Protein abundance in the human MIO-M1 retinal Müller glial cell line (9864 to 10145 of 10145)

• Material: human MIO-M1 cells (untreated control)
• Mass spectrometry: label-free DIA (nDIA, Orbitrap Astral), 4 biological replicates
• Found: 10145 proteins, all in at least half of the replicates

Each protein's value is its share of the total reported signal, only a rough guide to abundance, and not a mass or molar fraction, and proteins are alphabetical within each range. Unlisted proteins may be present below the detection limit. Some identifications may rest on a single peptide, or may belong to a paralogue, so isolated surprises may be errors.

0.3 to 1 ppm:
• ADAMTS12, A disintegrin and metalloproteinase with thrombospondin motifs 12
• ADAMTSL4, ADAMTS-like protein 4
• ADH7, All-trans-retinol dehydrogenase [NAD(+)] ADH7
• AFAP1L1, Actin filament-associated protein 1-like 1
• AFF3, AF4/FMR2 family member 3
• AHI1, Jouberin
• AJM1, Apical junction component 1 homolog
• ALPK1, Alpha-protein kinase 1
• ALPL, Alkaline phosphatase, tissue-nonspecific isozyme
• AMER1, APC membrane recruitment protein 1
• ANKDD1A, Ankyrin repeat and death domain-containing protein 1A
• ANKRD13B, Ankyrin repeat domain-containing protein 13B
• ARL9, ADP-ribosylation factor-like protein 9
• ATG16L2, Protein Atg16l2
• ATP10A, Phospholipid-transporting ATPase VA
• BEGAIN, Brain-enriched guanylate kinase-associated protein
• BICRAL, BRD4-interacting chromatin-remodeling complex-associated protein-like
• C1orf53, Uncharacterized protein C1orf53
• C8orf76, Uncharacterized protein C8orf76
• CACNB1, Voltage-dependent L-type calcium channel subunit beta-1
• CADM4, Cell adhesion molecule 4
• CAMK2A, Calcium/calmodulin-dependent protein kinase type II subunit alpha
• CCDC28B, Coiled-coil domain-containing protein 28B
• CCDC57, Coiled-coil domain-containing protein 57
• CDH18, Cadherin-18
• CEP57L1, Centrosomal protein CEP57L1
• CEP85L, Centrosomal protein of 85 kDa-like
• CHST10, Carbohydrate sulfotransferase 10
• CILP2, Cartilage intermediate layer protein 2
• CITED2, Cbp/p300-interacting transactivator 2
• COA5, Cytochrome c oxidase assembly factor 5
• COL9A2, Collagen alpha-2(IX) chain
• CREB5, Cyclic AMP-responsive element-binding protein 5
• CYP3A4, Cytochrome P450 3A4
• CYP4F22, Ultra-long-chain fatty acid omega-hydroxylase
• DAZAP2, DAZ-associated protein 2
• DEPDC1B, DEP domain-containing protein 1B
• DGCR6, Protein DGCR6
• DGCR6L, Protein DGCR6L
• DGKG, Diacylglycerol kinase gamma
• DUSP10, Dual specificity protein phosphatase 10
• DZIP1L, Cilium assembly protein DZIP1L
• E4F1, Transcription factor E4F1
• ECM2, Extracellular matrix protein 2
• ELOVL6, Very long chain fatty acid elongase 6
• FAAP20, Fanconi anemia core complex-associated protein 20
• FAHD2B, Oxaloacetate tautomerase FAHD2B, mitochondrial
• FAM13B, Protein FAM13B
• FAM193B, Protein FAM193B
• FAM200A, Protein FAM200A
• FBF1, Fas-binding factor 1
• FBXO25, F-box only protein 25
• FBXO27, F-box only protein 27
• FBXO31, F-box only protein 31
• FBXW4, F-box/WD repeat-containing protein 4
• FGF12, Fibroblast growth factor 12
• FKTN, Ribitol-5-phosphate transferase FKTN
• FLG2, Filaggrin-2
• FNDC1, Fibronectin type III domain-containing protein 1
• FOLR1, Folate receptor alpha
• FOXC1, Forkhead box protein C1
• GLYATL2, Glycine N-acyltransferase-like protein 2
• GNA14, Guanine nucleotide-binding protein subunit alpha-14
• GPATCH2L, G patch domain-containing protein 2-like
• GPRASP1, G-protein coupled receptor-associated sorting protein 1
• GTDC1, tRNA-queuosine alpha-mannosyltransferase
• GTF3A, Transcription factor IIIA
• HECTD2, Probable E3 ubiquitin-protein ligase HECTD2
• HELQ, Helicase POLQ-like
• HIPK1, Homeodomain-interacting protein kinase 1
• HOMEZ, Homeobox and leucine zipper protein Homez
• HRNR, Hornerin
• ICA1L, Islet cell autoantigen 1-like protein
• IGLON5, IgLON family member 5
• IMMP1L, Mitochondrial inner membrane protease subunit 1
• INTU, Protein inturned
• IPMK, Inositol polyphosphate multikinase
• IRAK2, Interleukin-1 receptor-associated kinase-like 2
• JDP2, Jun dimerization protein 2
• KCTD13, BTB/POZ domain-containing adapter for CUL3-mediated RhoA degradation protein 1
• KIF27, Kinesin-like protein KIF27
• KIF5A, Kinesin heavy chain isoform 5A
• KITLG, Kit ligand
• KLHL4, Kelch-like protein 4
• LARGE1, Xylosyl- and glucuronyltransferase LARGE1
• LCAT, Phosphatidylcholine-sterol acyltransferase
• LDHAL6A, L-lactate dehydrogenase A-like 6A
• LRRC49, Leucine-rich repeat-containing protein 49
• LRRTM4, Leucine-rich repeat transmembrane neuronal protein 4
• MAN1C1, Mannosyl-oligosaccharide 1,2-alpha-mannosidase IC
• MAP6, Microtubule-associated protein 6
• MDGA1, MAM domain-containing glycosylphosphatidylinositol anchor protein 1
• MEGF6, Multiple epidermal growth factor-like domains protein 6
• MKRN3, E3 ubiquitin-protein ligase makorin-3
• MKX, Homeobox protein Mohawk
• MORC4, MORC family CW-type zinc finger protein 4
• MT1E, Metallothionein-1E
• MTLN, Mitoregulin
• MYBL1, Myb-related protein A
• MYO18B, Unconventional myosin-XVIIIb
• MYOM3, Myomesin-3
• NBPF10, NBPF family member NBPF10
• NDFIP2, NEDD4 family-interacting protein 2
• NLK, Serine/threonine-protein kinase NLK
• NPDC1, Neural proliferation differentiation and control protein 1
• NPR3, Atrial natriuretic peptide receptor 3
• NR3C2, Mineralocorticoid receptor
• OPCML, Opioid-binding protein/cell adhesion molecule
• OSER1, Oxidative stress-responsive serine-rich protein 1
• OSGIN1, Oxidative stress-induced growth inhibitor 1
• PAMR1, Inactive serine protease PAMR1
• PCSK7, Proprotein convertase subtilisin/kexin type 7
• PDZD2, PDZ domain-containing protein 2
• PER3, Period circadian protein homolog 3
• PEX11A, Peroxisomal membrane protein 11A
• PIGZ, GPI alpha-1,2-mannosyltransferase 4
• PITPNM3, Membrane-associated phosphatidylinositol transfer protein 3
• PKIA, cAMP-dependent protein kinase inhibitor alpha
• PLCL1, Inactive phospholipase C-like protein 1
• PLCXD1, PI-PLC X domain-containing protein 1
• PLEKHH2, Pleckstrin homology domain-containing family H member 2
• PLPP7, Inactive phospholipid phosphatase 7
• PLPPR2, Phospholipid phosphatase-related protein type 2
• PMS2CL, Protein PMS2CL
• PPP1R3B, Protein phosphatase 1 regulatory subunit 3B
• PRDM16, Histone-lysine N-methyltransferase PRDM16
• PRG4, Proteoglycan 4
• PSEN2, Presenilin-2
• RABL2B, Rab-like protein 2B
• RBM43, RNA-binding protein 43
• RERG, Ras-related and estrogen-regulated growth inhibitor
• RFNG, Beta-1,3-N-acetylglucosaminyltransferase radical fringe
• RHOBTB1, Rho-related BTB domain-containing protein 1
• RNF150, RING finger protein 150
• RUNX1T1, Protein CBFA2T1
• SALL1, Sal-like protein 1
• SCML1, Sex comb on midleg-like protein 1
• SETBP1, SET-binding protein
• SGIP1, SH3-containing GRB2-like protein 3-interacting protein 1
• SKIL, Ski-like protein
• SLC22A5, Organic cation/carnitine transporter 2
• SLC43A2, Large neutral amino acids transporter small subunit 4
• SPATA13, Spermatogenesis-associated protein 13
• SPIRE2, Protein spire homolog 2
• SRD5A3, Polyprenal reductase
• SSPN, Sarcospan
• SUGCT, Succinyl-CoA:glutarate CoA-transferase
• TBC1D19, TBC1 domain family member 19
• TBC1D32, Protein broad-minded
• TBRG1, Transforming growth factor beta regulator 1
• TCAIM, T-cell activation inhibitor, mitochondrial
• TESK1, Dual specificity testis-specific protein kinase 1
• TM2D2, TM2 domain-containing protein 2
• TM4SF1, Transmembrane 4 L6 family member 1
• TMEM106C, Transmembrane protein 106C
• TMEM129, E3 ubiquitin-protein ligase TM129
• TNKS2, Poly [ADP-ribose] polymerase tankyrase-2
• TRABD2A, Metalloprotease TIKI1
• TRIM23, E3 ubiquitin-protein ligase TRIM23
• TRMT2B, tRNA (uracil-5-)-methyltransferase homolog B
• TTLL1, Polyglutamylase complex subunit TTLL1
• TTLL4, Tubulin monoglutamylase TTLL4
• TULP4, Tubby-related protein 4
• UBALD2, UBA-like domain-containing protein 2
• UHMK1, Serine/threonine-protein kinase Kist
• ULK4, Serine/threonine-protein kinase ULK4
• UNKL, Putative E3 ubiquitin-protein ligase UNKL
• VWA1, von Willebrand factor A domain-containing protein 1
• ZFP37, Zinc finger protein 37 homolog
• ZMYM5, Zinc finger MYM-type protein 5
• ZNF16, Zinc finger protein 16
• ZNF160, Zinc finger protein 160
• ZNF302, Zinc finger protein 302
• ZNF317, Zinc finger protein 317
• ZNF331, Zinc finger protein 331
• ZNF367, Zinc finger protein 367
• ZNF430, Zinc finger protein 430
• ZNF490, Zinc finger protein 490
• ZNF566, Zinc finger protein 566
• ZNF587, Zinc finger protein 587
• ZNF623, Zinc finger protein 623
• ZNF639, Zinc finger protein 639
• ZNF699, Zinc finger protein 699
• ZNF709, Zinc finger protein 709
• ZNF746, Zinc finger protein 746
• ZNF747, Zinc finger protein 747
• ZNF776, Zinc finger protein 776
• ZNF780A, Zinc finger protein 780A
• ZNF836, Zinc finger protein 836
• ZNF839, Zinc finger protein 839
• ZNF85, Zinc finger protein 85
• ZNG1B, Zinc-regulated GTPase metalloprotein activator 1B
• ZSCAN22, Zinc finger and SCAN domain-containing protein 22
• ZSWIM1, Zinc finger SWIM domain-containing protein 1
• ZXDB, Zinc finger X-linked protein ZXDB

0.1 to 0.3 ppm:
• ARC, Activity-regulated cytoskeleton-associated protein
• ARHGEF3, Rho guanine nucleotide exchange factor 3
• ASB15, Ankyrin repeat and SOCS box protein 15
• BHMT, Betaine--homocysteine S-methyltransferase 1
• BMAL2, Basic helix-loop-helix ARNT-like protein 2
• CA3, Carbonic anhydrase 3
• CAMK2N2, Calcium/calmodulin-dependent protein kinase II inhibitor 2
• CCDC107, Coiled-coil domain-containing protein 107
• CCDC34, Coiled-coil domain-containing protein 34
• CCR9, C-C chemokine receptor type 9
• CDK20, Cyclin-dependent kinase 20
• DCAF17, DDB1- and CUL4-associated factor 17
• DGKE, Diacylglycerol kinase epsilon
• DISP1, Protein dispatched homolog 1
• DLX6, Homeobox protein DLX-6
• DNAH17, Dynein axonemal heavy chain 17
• ENC1, Ectoderm-neural cortex protein 1
• FAM13A, Protein FAM13A
• FAM221A, Protein FAM221A
• GABRA1, Gamma-aminobutyric acid receptor subunit alpha-1
• GADD45B, Growth arrest and DNA damage-inducible protein GADD45 beta
• GLIS2, Zinc finger protein GLIS2
• GPRC5B, G-protein coupled receptor family C group 5 member B
• HHAT, Protein-cysteine N-palmitoyltransferase HHAT
• INVS, Inversin
• IRX1, Iroquois-class homeodomain protein IRX-1
• KIAA1328, Protein hinderin
• KRT84, Keratin, type II cuticular Hb4
• KRTDAP, Keratinocyte differentiation-associated protein
• LBHD1, LBH domain-containing protein 1
• LDLRAD3, Low-density lipoprotein receptor class A domain-containing protein 3
• MCPH1, Microcephalin
• MFSD9, Major facilitator superfamily domain-containing protein 9
• NAIF1, Nuclear apoptosis-inducing factor 1
• NETO2, Neuropilin and tolloid-like protein 2
• NFE2L2, Nuclear factor erythroid 2-related factor 2
• NPHP1, Nephrocystin-1
• PALM3, Paralemmin-3
• PCDHB10, Protocadherin beta-10
• PCDHB12, Protocadherin beta-12
• PHYHD1, Phytanoyl-CoA dioxygenase domain-containing protein 1
• PLEKHG4B, Pleckstrin homology domain-containing family G member 4B
• RITA1, RBPJ-interacting and tubulin-associated protein 1
• RNF111, E3 ubiquitin-protein ligase Arkadia
• SGSM3, Small G protein signaling modulator 3
• SLC39A9, Zinc transporter ZIP9
• SLITRK4, SLIT and NTRK-like protein 4
• SPACA9, Sperm acrosome-associated protein 9
• SPP2, Secreted phosphoprotein 24
• TBKBP1, TANK-binding kinase 1-binding protein 1
• TIGD2, Tigger transposable element-derived protein 2
• TMEM134, Transmembrane protein 134
• TMTC4, Protein O-mannosyl-transferase TMTC4
• TSNARE1, t-SNARE domain-containing protein 1
• TSPAN2, Tetraspanin-2
• USP27X, Ubiquitin carboxyl-terminal hydrolase 27
• VAMP1, Vesicle-associated membrane protein 1
• VNN1, Pantetheinase
• WBP1L, WW domain binding protein 1-like
• YPEL3, Protein yippee-like 3
• ZNF28, Zinc finger protein 28
• ZNF397, Zinc finger protein 397
• ZNF616, Zinc finger protein 616
• ZNF773, Zinc finger protein 773
• ZSCAN29, Zinc finger and SCAN domain-containing protein 29
• ZXDC, Zinc finger protein ZXDC

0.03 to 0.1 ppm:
• AGMO, Alkylglycerol monooxygenase
• CCDC138, Coiled-coil domain-containing protein 138
• CCSAP, Centriole, cilia and spindle-associated protein
• CYB5RL, NADH-cytochrome b5 reductase-like
• ERVS71-1, Endogenous retrovirus group S71 member 1 Env polyprotein
• FBXO32, F-box only protein 32
• FOXL2, Forkhead box protein L2
• HDGFL1, Hepatoma-derived growth factor-like protein 1
• LINS1, Protein Lines homolog 1
• LRRN4CL, LRRN4 C-terminal-like protein
• MAGEA3, Melanoma-associated antigen 3
• MIDN, Midnolin
• PCDH12, Protocadherin-12
• PGBD1, PiggyBac transposable element-derived protein 1
• ROBO2, Roundabout homolog 2
• RPS6KA6, Ribosomal protein S6 kinase alpha-6
• SDHAF1, Succinate dehydrogenase assembly factor 1, mitochondrial
• ZBTB5, Zinc finger and BTB domain-containing protein 5
• ZNF202, Zinc finger protein 202
• ZNF805, Zinc finger protein 805

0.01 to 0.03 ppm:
• TNXB, Tenascin-X